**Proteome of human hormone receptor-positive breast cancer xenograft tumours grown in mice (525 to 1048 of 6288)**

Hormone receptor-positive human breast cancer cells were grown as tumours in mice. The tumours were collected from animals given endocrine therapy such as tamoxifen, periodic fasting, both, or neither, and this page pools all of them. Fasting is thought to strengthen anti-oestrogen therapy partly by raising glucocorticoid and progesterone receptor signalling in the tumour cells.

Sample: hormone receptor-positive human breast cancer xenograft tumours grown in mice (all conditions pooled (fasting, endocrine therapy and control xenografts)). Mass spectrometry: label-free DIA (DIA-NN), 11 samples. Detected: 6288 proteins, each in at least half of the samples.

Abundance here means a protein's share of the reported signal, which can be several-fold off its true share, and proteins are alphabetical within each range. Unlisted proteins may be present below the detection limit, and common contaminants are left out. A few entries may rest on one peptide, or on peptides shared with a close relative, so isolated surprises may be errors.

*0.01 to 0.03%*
gene_name,name
AARS1,"Alanine--tRNA ligase, cytoplasmic"
ABHD11,sn-1-specific diacylglycerol lipase ABHD11
ACAT1,"Acetyl-CoA acetyltransferase, mitochondrial"
ACO2,"Aconitate hydratase, mitochondrial"
ACTR1B/ACTR1A,Beta-centractin
ACTR2,Actin-related protein 2
ACTR5,Actin-related protein 5
ADAR,Double-stranded RNA-specific adenosine deaminase
ADH5,Alcohol dehydrogenase class-3
ADNP,Activity-dependent neuroprotector homeobox protein
ADRM1,Proteasomal ubiquitin receptor ADRM1
AEBP1,Adipocyte enhancer-binding protein 1
AHSA1,Activator of 90 kDa heat shock protein ATPase homolog 1
AIFM1,"Apoptosis-inducing factor 1, mitochondrial"
AIMP1,Aminoacyl tRNA synthase complex-interacting multifunctional protein 1
AK1,Adenylate kinase isoenzyme 1
AK3,"GTP:AMP phosphotransferase AK3, mitochondrial"
AK4,"Adenylate kinase 4, mitochondrial"
AKR1E2,"1,5-anhydro-D-fructose reductase"
ALB,Albumin
ALDH18A1,Delta-1-pyrroline-5-carboxylate synthase
ALDH9A1,4-trimethylaminobutyraldehyde dehydrogenase
ANXA1,Annexin A1
ANXA11,Annexin A11
ANXA7,Annexin A7
AP1B1,AP-1 complex subunit beta-1
AP2B1,AP-2 complex subunit beta
AP2M1,AP-2 complex subunit mu
AP2S1,AP-2 complex subunit sigma
APMAP,Adipocyte plasma membrane-associated protein
ARCN1,Coatomer subunit delta
ARF5,ADP-ribosylation factor 5
ARFGAP1,ADP-ribosylation factor GTPase-activating protein 1
ARHGAP10,Rho GTPase-activating protein 10
ARHGEF2,Rho guanine nucleotide exchange factor 2
ARL3,ADP-ribosylation factor-like protein 3
ARL8A/ARL8B,ADP-ribosylation factor-like protein 8A
ARL8B,ADP-ribosylation factor-like protein 8B
ARPC1B,Actin-related protein 2/3 complex subunit 1B
ASPN,Asporin
ASS1,Argininosuccinate synthase
ATG13,Autophagy-related protein 13
ATP1A1,Sodium/potassium-transporting ATPase subunit alpha-1
ATP5F1C,"ATP synthase F(1) complex subunit gamma, mitochondrial"
ATP5IF1,"ATPase inhibitor, mitochondrial"
ATP5MJ,"ATP synthase F(0) complex subunit j, mitochondrial"
ATP5PB,"ATP synthase peripheral stalk subunit b, mitochondrial"
ATP6V0D1,V-type proton ATPase subunit d 1
BAG6,Large proline-rich protein BAG6
BCAS3,BCAS3 microtubule associated cell migration factor
BGN,Biglycan
BOLA2,BolA-like protein 2
BTF3L4,Transcription factor BTF3 homolog 4
BUB3,Mitotic checkpoint protein BUB3
BZW1,eIF5-mimic protein 2
BZW2,eIF5-mimic protein 1
CACYBP,Calcyclin-binding protein
CAD,Multifunctional protein CAD
CALD1,Caldesmon
CALR,Calreticulin
CAND1,Cullin-associated NEDD8-dissociated protein 1
CAP1,Adenylyl cyclase-associated protein 1
CAPG,Macrophage-capping protein
CAPRIN1,Caprin-1
CBR1,Carbonyl reductase [NADPH] 1
CBR3,Carbonyl reductase [NADPH] 3
CBX5,Chromobox protein homolog 5
CCAR2,Cell cycle and apoptosis regulator protein 2
CCT6A,T-complex protein 1 subunit zeta
CDC37,Hsp90 co-chaperone Cdc37
CDC42,Cell division control protein 42 homolog
CDC5L,Cell division cycle 5-like protein
CDK1/CDK4/CDK2/…,Cyclin-dependent kinase 1
CELF1,CUGBP Elav-like family member 1
CHCHD2,Coiled-coil-helix-coiled-coil-helix domain-containing protein 2
CHCHD3,MICOS complex subunit MIC19
CHMP1A,Charged multivesicular body protein 1a
CHMP2A,Charged multivesicular body protein 2a
CIRBP,Cold-inducible RNA-binding protein
CKAP4,Cytoskeleton-associated protein 4
CKMT1A,"Creatine kinase U-type, mitochondrial"
CLPX,"ATP-dependent clpX-like chaperone, mitochondrial"
CNBP,CCHC-type zinc finger nucleic acid binding protein
CNPY2,Protein canopy homolog 2
COL11A1/COL5A1,Collagen alpha-1(XI) chain
COPB1,Coatomer subunit beta
COPG1,Coatomer subunit gamma-1
CORO1A,Coronin-1A
COX5A,"Cytochrome c oxidase subunit 5A, mitochondrial"
COX6A1,"Cytochrome c oxidase subunit 6A1, mitochondrial"
COX7A2,"Cytochrome c oxidase subunit 7A2, mitochondrial"
CPNE3,Copine-3
CPOX,"Oxygen-dependent coproporphyrinogen-III oxidase, mitochondrial"
CPSF3,Cleavage and polyadenylation specificity factor subunit 3
CPSF6,Cleavage and polyadenylation specificity factor subunit 6
CPT1A,"Carnitine O-palmitoyltransferase 1, liver isoform"
CRABP1,Cellular retinoic acid-binding protein 1
CRIP2,Cysteine-rich protein 2
CRKL,Crk-like protein
CROCC2/STMN1/STMN2/…,Ciliary rootlet coiled-coil protein 2
CTNNA1,Catenin alpha-1
CUX1,Homeobox protein cut-like 1
DARS1,"Aspartate--tRNA ligase, cytoplasmic"
DAZAP1,DAZ-associated protein 1
DBNL,Drebrin-like protein
DCTN2,Dynactin subunit 2
DCTPP1,dCTP pyrophosphatase 1
DCXR,L-xylulose reductase
DDB1,DNA damage-binding protein 1
DDX1,ATP-dependent RNA helicase DDX1
DDX17,Probable ATP-dependent RNA helicase DDX17
DDX19A,ATP-dependent RNA helicase DDX19A
DDX23,Probable ATP-dependent RNA helicase DDX23
DDX46,Probable ATP-dependent RNA helicase DDX46
DECR1,"2,4-dienoyl-CoA reductase [(3E)-enoyl-CoA-producing], mitochondrial"
DECR2,"Peroxisomal 2,4-dienoyl-CoA reductase [(3E)-enoyl-CoA-producing]"
DEK,Protein DEK
DHODH,"Dihydroorotate dehydrogenase (quinone), mitochondrial"
DHRS4,Dehydrogenase/reductase SDR family member 4
DHX15,ATP-dependent RNA helicase DHX15
DKC1,H/ACA ribonucleoprotein complex subunit DKC1
DLAT,"Dihydrolipoyllysine-residue acetyltransferase component of pyruvate dehydrogenase complex, mitochondrial"
DNAH9,Dynein axonemal heavy chain 9
DNAJB1,DnaJ homolog subfamily B member 1
DNAJC8,DnaJ homolog subfamily C member 8
DNPEP,Aspartyl aminopeptidase
DPM1,Dolichol-phosphate mannosyltransferase subunit 1
DPP3,Dipeptidyl peptidase 3
DPY30,Protein dpy-30 homolog
DPYSL2,Dihydropyrimidinase-related protein 2
DPYSL3/DPYSL2,Dihydropyrimidinase-related protein 3
DUT,"Deoxyuridine 5'-triphosphate nucleotidohydrolase, mitochondrial"
DYNC1H1,Cytoplasmic dynein 1 heavy chain 1
DYNLL1/DYNLL2,"Dynein light chain 1, cytoplasmic"
ECH1,"Delta(3,5)-Delta(2,4)-dienoyl-CoA isomerase, mitochondrial"
ECHS1,"Enoyl-CoA hydratase, mitochondrial"
ECI1,"Enoyl-CoA delta isomerase 1, mitochondrial"
EDF1,Endothelial differentiation-related factor 1
EEIG2,EEIG family member 2
EFTUD2,116 kDa U5 small nuclear ribonucleoprotein component
EIF2S1,Eukaryotic translation initiation factor 2 subunit 1
EIF2S3,Eukaryotic translation initiation factor 2 subunit 3
EIF3C,Eukaryotic translation initiation factor 3 subunit C
EIF3D,Eukaryotic translation initiation factor 3 subunit D
EIF3E,Eukaryotic translation initiation factor 3 subunit E
EIF3I,Eukaryotic translation initiation factor 3 subunit I
EIF4E,Eukaryotic translation initiation factor 4E
EIF4G1,Eukaryotic translation initiation factor 4 gamma 1
EIF5,Eukaryotic translation initiation factor 5
ELAVL1,ELAV-like protein 1
EML2,Echinoderm microtubule-associated protein-like 2
ENO2,Gamma-enolase
ENO3,Beta-enolase
ENY2,Transcription and mRNA export factor ENY2
EPB41L1,Band 4.1-like protein 1
EPRS1,Bifunctional glutamate/proline--tRNA ligase
ERMP1,Endoplasmic reticulum metallopeptidase 1
ERO1A,ERO1-like protein alpha
ERP29,Endoplasmic reticulum resident protein 29
ERP44,Endoplasmic reticulum resident protein 44
ESYT1,Extended synaptotagmin-1
ETF1,Eukaryotic peptide chain release factor subunit 1
EWSR1,RNA-binding protein EWS
F11R,Junctional adhesion molecule A
FAM111B,Serine protease FAM111B
FAM50A,Protein FAM50A
FARSB,Phenylalanine--tRNA ligase beta subunit
FDPS,Farnesyl pyrophosphate synthase
FDXR,"NADPH:adrenodoxin oxidoreductase, mitochondrial"
FEN1,Flap endonuclease 1
FGA,Fibrinogen alpha chain
FGG,Fibrinogen gamma chain
FH,"Fumarate hydratase, mitochondrial"
FHL1,Four and a half LIM domains protein 1
FIS1,Mitochondrial fission 1 protein
FKBP15,FK506-binding protein 15
FKBP3,Peptidyl-prolyl cis-trans isomerase FKBP3
FKBP9,Peptidyl-prolyl cis-trans isomerase FKBP9
FLYWCH2,FLYWCH family member 2
FTSJ3,pre-rRNA 2'-O-ribose RNA methyltransferase FTSJ3
FUS/TAF15,RNA-binding protein FUS
FXR1/FXR2/FMR1,RNA-binding protein FXR1
G3BP1,Ras GTPase-activating protein-binding protein 1
GALK1,Galactokinase
GART,Trifunctional purine biosynthetic protein adenosine-3
GC,Vitamin D-binding protein
GCN1,Stalled ribosome sensor GCN1
GDE1,Glycerophosphodiester phosphodiesterase 1
GFPT1,Glutamine--fructose-6-phosphate aminotransferase [isomerizing] 1
GFUS,GDP-L-fucose synthase
GLO1,Lactoylglutathione lyase
GLRX3,Glutaredoxin-3
GMFB,Glia maturation factor beta
GMPS,GMP synthase [glutamine-hydrolyzing]
GNAI2,Guanine nucleotide-binding protein G(i) subunit alpha-2
GNB1/GNB2,Guanine nucleotide-binding protein G(I)/G(S)/G(T) subunit beta-1
GNB2,Guanine nucleotide-binding protein G(I)/G(S)/G(T) subunit beta-2
GNB3/GNB1/GNB2/…,Guanine nucleotide-binding protein G(I)/G(S)/G(T) subunit beta-3
GNL3,Guanine nucleotide-binding protein-like 3
GORASP2,Golgi reassembly-stacking protein 2
GOT1,"Aspartate aminotransferase, cytoplasmic"
GPD1L,Glycerol-3-phosphate dehydrogenase 1-like protein
GPX4,Phospholipid hydroperoxide glutathione peroxidase GPX4
GRB2,Growth factor receptor-bound protein 2
GRPEL1,"GrpE protein homolog 1, mitochondrial"
GSPT1/GSPT2,Eukaryotic peptide chain release factor GTP-binding subunit ERF3A
GSR,"Glutathione reductase, mitochondrial"
GSS,Glutathione synthetase
GTF2I,General transcription factor II-I
HARS1,"Histidine--tRNA ligase, cytoplasmic"
HCFC1,Host cell factor 1
HDAC1/HDAC2,Histone deacetylase 1
HDLBP,Vigilin
HIBADH,"3-hydroxyisobutyrate dehydrogenase, mitochondrial"
HMGN2,Non-histone chromosomal protein HMG-17
HNRNPA0,Heterogeneous nuclear ribonucleoprotein A0
HNRNPH2,Heterogeneous nuclear ribonucleoprotein H2
HNRNPUL1,Heterogeneous nuclear ribonucleoprotein U-like protein 1
HNRNPUL2,Heterogeneous nuclear ribonucleoprotein U-like protein 2
HP,Haptoglobin
HP1BP3,Heterochromatin protein 1-binding protein 3
HPRT1,Hypoxanthine-guanine phosphoribosyltransferase
HSD17B4,Peroxisomal multifunctional enzyme type 2
HSDL2,Hydroxysteroid dehydrogenase-like protein 2
HSPA2,Heat shock-related 70 kDa protein 2
HSPA4,Heat shock 70 kDa protein 4
HSPH1,Heat shock protein 105 kDa
HTATSF1,17S U2 SnRNP complex component HTATSF1
HYOU1,Hypoxia up-regulated protein 1
IARS1,"Isoleucine--tRNA ligase, cytoplasmic"
IDH3A,"Isocitrate dehydrogenase [NAD] subunit alpha, mitochondrial"
IDH3G,"Isocitrate dehydrogenase [NAD] subunit gamma, mitochondrial"
IFIT5,Interferon-induced protein with tetratricopeptide repeats 5
ILF2,Interleukin enhancer-binding factor 2
IMMT,MICOS complex subunit MIC60
IMPDH2,Inosine-5'-monophosphate dehydrogenase 2
IPO4,Importin-4
ITGB6,Integrin beta-6
IVD,"Isovaleryl-CoA dehydrogenase, mitochondrial"
KDM1A,Lysine-specific histone demethylase 1A
KIF11,Kinesin-like protein KIF11
KIF5B,Kinesin-1 heavy chain
KYNU,Kynureninase
LARS1,"Leucine--tRNA ligase, cytoplasmic"
LASP1,LIM and SH3 domain protein 1
LGALS3BP,Galectin-3-binding protein
LMNB2,Lamin-B2
LSM4,U6 snRNA-associated Sm-like protein LSm4
LSM7,U6 snRNA-associated Sm-like protein LSm7
LUC7L/LUC7L2,Putative RNA-binding protein Luc7-like 1
LUC7L2,Putative RNA-binding protein Luc7-like 2
LXN,Latexin
MACROH2A2,Core histone macro-H2A.2
MAGED2,Melanoma-associated antigen D2
MAP4,Microtubule-associated protein 4
MAPK3,Mitogen-activated protein kinase 3
MAT2A,S-adenosylmethionine synthase isoform type-2
MAT2B,Methionine adenosyltransferase 2 subunit beta
MCM2,DNA replication licensing factor MCM2
MCM3,DNA replication licensing factor MCM3
MCM4,DNA replication licensing factor MCM4
MCM6,DNA replication licensing factor MCM6
METAP1,Methionine aminopeptidase 1
MGMT,Methylated-DNA--protein-cysteine methyltransferase
MRPL12,Large ribosomal subunit protein bL12m
MSN,Moesin
MT-CO2,Cytochrome c oxidase subunit 2
MYDGF,Myeloid-derived growth factor
MYG1,MYG1 exonuclease
MYH14,Myosin-14
MYH7B/MYH1/MYH8/…,Myosin-7B
MYL9,Myosin regulatory light polypeptide 9
MYO1D,Unconventional myosin-Id
NAGK,N-acetyl-D-glucosamine kinase
NAMPT,Nicotinamide phosphoribosyltransferase
NANS,N-acetylneuraminate-9-phosphate synthase
NAP1L1/NAP1L4,Nucleosome assembly protein 1-like 1
NAP1L4,Nucleosome assembly protein 1-like 4
NARS1,"Asparagine--tRNA ligase, cytoplasmic"
NAXE,NAD(P)H-hydrate epimerase
NDRG1,Protein NDRG1
NDUFA10,"NADH dehydrogenase [ubiquinone] 1 alpha subcomplex subunit 10, mitochondrial"
NDUFB1,NADH dehydrogenase [ubiquinone] 1 beta subcomplex subunit 1
NDUFB8,"NADH dehydrogenase [ubiquinone] 1 beta subcomplex subunit 8, mitochondrial"
NDUFC2,NADH dehydrogenase [ubiquinone] 1 subunit C2
NDUFS1,"NADH-ubiquinone oxidoreductase 75 kDa subunit, mitochondrial"
NDUFV1,"NADH dehydrogenase [ubiquinone] flavoprotein 1, mitochondrial"
NIF3L1,NIF3-like protein 1
NIT2,Omega-amidase NIT2
NMD3,60S ribosomal export protein NMD3
NME2,Nucleoside diphosphate kinase B
NOL3,Nucleolar protein 3
NOLC1,Nucleolar and coiled-body phosphoprotein 1
NOP56,Nucleolar protein 56
NOP58,Nucleolar protein 58
NPEPPS,Puromycin-sensitive aminopeptidase
NRAS/KRAS,GTPase NRas
NSF,Vesicle-fusing ATPase
NSUN2,RNA cytosine C(5)-methyltransferase NSUN2
NUCB2,Nucleobindin-2
NUCKS1,Nuclear ubiquitous casein and cyclin-dependent kinase substrate 1
NUDCD2,NudC domain-containing protein 2
NUDT5,ADP-sugar pyrophosphatase
NUDT9,"ADP-ribose pyrophosphatase, mitochondrial"
OAS3,2'-5'-oligoadenylate synthase 3
OGDH,2-oxoglutarate dehydrogenase complex component E1
OGFR,Opioid growth factor receptor
OXR1,Oxidation resistance protein 1
PABPC4,Polyadenylate-binding protein 4
PAK2,Serine/threonine-protein kinase PAK 2
PAPSS1,Bifunctional 3'-phosphoadenosine 5'-phosphosulfate synthase 1
PAPSS2,Bifunctional 3'-phosphoadenosine 5'-phosphosulfate synthase 2
PARD3,Partitioning defective 3 homolog
PARP1,Poly [ADP-ribose] polymerase 1
PCK2,"Phosphoenolpyruvate carboxykinase [GTP], mitochondrial"
PCMT1,Protein-L-isoaspartate(D-aspartate) O-methyltransferase
PCYT1A,Choline-phosphate cytidylyltransferase A
PDAP1,28 kDa heat- and acid-stable phosphoprotein
PDLIM1,PDZ and LIM domain protein 1
PDXDC1,Pyridoxal-dependent decarboxylase domain-containing protein 1
PDXK,Pyridoxal kinase
PFDN1,Prefoldin subunit 1
PFKP,"ATP-dependent 6-phosphofructokinase, platelet type"
PGLS,6-phosphogluconolactonase
PGM2,Phosphopentomutase
PGP,Glycerol-3-phosphate phosphatase
PGRMC2,Membrane-associated progesterone receptor component 2
PHF5A,PHD finger-like domain-containing protein 5A
PHGDH,D-3-phosphoglycerate dehydrogenase
PHYKPL,5-phosphohydroxy-L-lysine phospho-lyase
PIWIL4,Piwi-like protein 4
PMPCB/UQCRC1,Mitochondrial-processing peptidase subunit beta
PNPT1,"Polyribonucleotide nucleotidyltransferase 1, mitochondrial"
POP1,Ribonucleases P/MRP protein subunit POP1
POR,NADPH--cytochrome P450 reductase
PPA2,"Inorganic pyrophosphatase 2, mitochondrial"
PPIF,"Peptidyl-prolyl cis-trans isomerase F, mitochondrial"
PPM1B/PPM1A,Protein phosphatase 1B
PPM1G,Protein phosphatase 1G
PPP1CB,Serine/threonine-protein phosphatase PP1-beta catalytic subunit
PPP2CB/PPP2CA,Serine/threonine-protein phosphatase 2A catalytic subunit beta isoform
PPP3CA,Protein phosphatase 3 catalytic subunit alpha
PRKDC,DNA-dependent protein kinase catalytic subunit
PRPF31,U4/U6 small nuclear ribonucleoprotein Prp31
PRPF6,Pre-mRNA-processing factor 6
PRPF8,Pre-mRNA-processing-splicing factor 8
PRRC1,Protein PRRC1
PSMA2,Proteasome subunit alpha type-2
PSMA3,Proteasome subunit alpha type-3
PSMB1,Proteasome subunit beta type-1
PSMB2,Proteasome subunit beta type-2
PSMB4,Proteasome subunit beta type-4
PSMB7,Proteasome subunit beta type-7
PSMC2,26S proteasome regulatory subunit 7
PSMC3,26S proteasome regulatory subunit 6A
PSMC5/AFG2A,26S proteasome regulatory subunit 8
PSMC6,26S proteasome regulatory subunit 10B
PSMD1,26S proteasome non-ATPase regulatory subunit 1
PSMD12,26S proteasome non-ATPase regulatory subunit 12
PSMD13,26S proteasome non-ATPase regulatory subunit 13
PSMD14,26S proteasome non-ATPase regulatory subunit 14
PSMD4,26S proteasome non-ATPase regulatory subunit 4
PSMD6,26S proteasome non-ATPase regulatory subunit 6
PSMD8,26S proteasome non-ATPase regulatory subunit 8
PSME3,Proteasome activator complex subunit 3
PSPC1,Paraspeckle component 1
PTBP1,Polypyrimidine tract-binding protein 1
PTBP2,Polypyrimidine tract-binding protein 2
PTGES2,Prostaglandin E synthase 2
PUF60,Poly(U)-binding-splicing factor PUF60
PYCR1,"Pyrroline-5-carboxylate reductase 1, mitochondrial"
RAB10,Ras-related protein Rab-10
RAB18,Ras-related protein Rab-18
RAB25/RAB11B,Ras-related protein Rab-25
RAB5A/RAB5C/RAB5B,Ras-related protein Rab-5A
RAB6A,Ras-related protein Rab-6A
RAC3/RAC1,Ras-related C3 botulinum toxin substrate 3
RALA/RALB,Ras-related protein Ral-A
RALY,RNA-binding protein Raly
RALYL,RNA-binding Raly-like protein
RARS1,"Arginine--tRNA ligase, cytoplasmic"
RB1CC1,RB1-inducible coiled-coil protein 1
RBBP7,Histone-binding protein RBBP7
RBBP9,Serine hydrolase RBBP9
RBM14,RNA-binding protein 14
RBM25,RNA-binding protein 25
RBM4B/RBM4,RNA-binding protein 4B
RBM8A,RNA-binding protein 8A
RCC1,Regulator of chromosome condensation
RCC2,Protein RCC2
REEP5,Receptor expression-enhancing protein 5
RNF40,E3 ubiquitin-protein ligase BRE1B
RNH1,Ribonuclease inhibitor
RPA1,Replication protein A 70 kDa DNA-binding subunit
RPL28,Large ribosomal subunit protein eL28
RPL32,Large ribosomal subunit protein eL32
RPL38,Large ribosomal subunit protein eL38
RPN2,Dolichyl-diphosphooligosaccharide--protein glycosyltransferase subunit 2
RPS10,Small ribosomal subunit protein eS10
RPS15,Small ribosomal subunit protein uS19
RPS21,Small ribosomal subunit protein eS21
RPS24,Small ribosomal subunit protein eS24
RPS6KB1,Ribosomal protein S6 kinase beta-1
RRBP1,Ribosome-binding protein 1
RSL1D1,Ribosomal L1 domain-containing protein 1
S100A14,Protein S100-A14
S100A4,Protein S100-A4
SAE1,SUMO-activating enzyme subunit 1
SAFB,Scaffold attachment factor B1
SAR1A/SAR1B,Small COPII coat GTPase SAR1A
SARNP,SAP domain-containing ribonucleoprotein
SARS1,"Serine--tRNA ligase, cytoplasmic"
SBDS,Ribosome maturation protein SBDS
SCCPDH,Saccharopine dehydrogenase-like oxidoreductase
SCO1,"Protein SCO1 homolog, mitochondrial"
SDHA,"Succinate dehydrogenase [ubiquinone] flavoprotein subunit, mitochondrial"
SDHB,"Succinate dehydrogenase [ubiquinone] iron-sulfur subunit, mitochondrial"
SEC13,Protein SEC13 homolog
SEC23A,Protein transport protein Sec23A
SEC23IP,SEC23-interacting protein
SEC31A,Protein transport protein Sec31A
SELENBP1,Methanethiol oxidase
SEPTIN7,Septin-7
SERF2,Small EDRK-rich factor 2
SF1,Splicing factor 1
SF3A1,Splicing factor 3A subunit 1
SF3B1,Splicing factor 3B subunit 1
SF3B3,Splicing factor 3B subunit 3
SF3B5,Splicing factor 3B subunit 5
SFXN1,Sideroflexin-1
SH3BGRL,Adapter SH3BGRL
SH3BGRL3,SH3 domain-binding glutamic acid-rich-like protein 3
SH3GLB2,Endophilin-B2
SHMT1,"Serine hydroxymethyltransferase, cytosolic"
SLC25A1,"Tricarboxylate transport protein, mitochondrial"
SLIRP,"SRA stem-loop-interacting RNA-binding protein, mitochondrial"
SMC3,Structural maintenance of chromosomes protein 3
SNAP29,Synaptosomal-associated protein 29
SNRNP200,U5 small nuclear ribonucleoprotein 200 kDa helicase
SNRNP70,U1 small nuclear ribonucleoprotein 70 kDa
SNRPA,U1 small nuclear ribonucleoprotein A
SNRPF,Small nuclear ribonucleoprotein F
SNX2,Sorting nexin-2
SNX3,Sorting nexin-3
SNX6,Sorting nexin-6
SON,Protein SON
SORD,Sorbitol dehydrogenase
SPTAN1,"Spectrin alpha chain, non-erythrocytic 1"
SPTBN1,"Spectrin beta chain, non-erythrocytic 1"
SRP14,Signal recognition particle 14 kDa protein
SRRT,Serrate RNA effector molecule homolog
SRSF10,Serine/arginine-rich splicing factor 10
SRSF9,Serine/arginine-rich splicing factor 9
SSRP1,FACT complex subunit SSRP1
ST13,Hsc70-interacting protein
STAT1,Signal transducer and activator of transcription 1-alpha/beta
STAT6,Signal transducer and activator of transcription 6
STRAP,Serine-threonine kinase receptor-associated protein
SUB1,Activated RNA polymerase II transcriptional coactivator p15
SUCLG1,"Succinate--CoA ligase [ADP/GDP-forming] subunit alpha, mitochondrial"
SULT1A1,Sulfotransferase 1A1
SUMO1,Small ubiquitin-related modifier 1
SUPT16H,FACT complex subunit SPT16
SYNCRIP,Heterogeneous nuclear ribonucleoprotein Q
TARDBP,TAR DNA-binding protein 43
TARS1,"Threonine--tRNA ligase 1, cytoplasmic"
TCEAL4/TCEAL2,Transcription elongation factor A protein-like 4
TCP1,T-complex protein 1 subunit alpha
TFRC,Transferrin receptor protein 1
THBS2,Thrombospondin-2
THEM6,Protein THEM6
THRAP3,Thyroid hormone receptor-associated protein 3
TIA1/TIAL1,Cytotoxic granule associated RNA binding protein TIA1
TKFC,Triokinase/FMN cyclase
TLN1/TLN2,Talin-1
TMED10,Transmembrane emp24 domain-containing protein 10
TMED9,Transmembrane emp24 domain-containing protein 9
TMEM109,Voltage-gated monoatomic cation channel TMEM109
TMEM205,Transmembrane protein 205
TMSB10,Thymosin beta-10
TNPO1,Transportin-1
TOM1L1,TOM1-like protein 1
TOP1,DNA topoisomerase 1
TOP2B,DNA topoisomerase 2-beta
TPD52L2,Tumor protein D54
TPM2/TPM1,Tropomyosin beta chain
TRA2A,Transformer-2 protein homolog alpha
TRIM25,E3 ubiquitin/ISG15 ligase TRIM25
TRIR,Telomerase RNA component interacting RNase
TSTD1,Thiosulfate:glutathione sulfurtransferase
TUBB3/TUBB6,Tubulin beta-3 chain
TUBB6,Tubulin beta-6 chain
TXNDC17,Thioredoxin domain-containing protein 17
TXNDC5,Thioredoxin domain-containing protein 5
UBE2D3,Ubiquitin-conjugating enzyme E2 D3
UBE2I,SUMO-conjugating enzyme UBC9
UBE2M,NEDD8-conjugating enzyme Ubc12
UBFD1,Ubiquitin domain-containing protein UBFD1
UBQLN4/UBQLN1,Ubiquilin-4
UBTF,Nucleolar transcription factor 1
UGP2,UTP--glucose-1-phosphate uridylyltransferase
UNC45A,Protein unc-45 homolog A
UQCRC1,"Cytochrome b-c1 complex subunit 1, mitochondrial"
UQCRC2,"Cytochrome b-c1 complex subunit 2, mitochondrial"
UQCRFS1,"Cytochrome b-c1 complex subunit Rieske, mitochondrial"
USF2,Upstream stimulatory factor 2
USP10,Ubiquitin carboxyl-terminal hydrolase 10
USP14,Ubiquitin carboxyl-terminal hydrolase 14
USP5,Ubiquitin carboxyl-terminal hydrolase 5
VAMP8,Vesicle-associated membrane protein 8
VAPA,Vesicle-associated membrane protein-associated protein A
VASP,Vasodilator-stimulated phosphoprotein
VAT1,Synaptic vesicle membrane protein VAT-1 homolog
VCL,Vinculin
VPS13A,Intermembrane lipid transfer protein VPS13A
VPS26A,Vacuolar protein sorting-associated protein 26A
VPS35,Vacuolar protein sorting-associated protein 35
WARS1,"Tryptophan--tRNA ligase, cytoplasmic"
WDR1,WD repeat-containing protein 1
XPO1,Exportin-1
XRCC5,X-ray repair cross-complementing protein 5
XRN2,5'-3' exoribonuclease 2
YARS1,"Tyrosine--tRNA ligase, cytoplasmic"
YWHAH,14-3-3 protein eta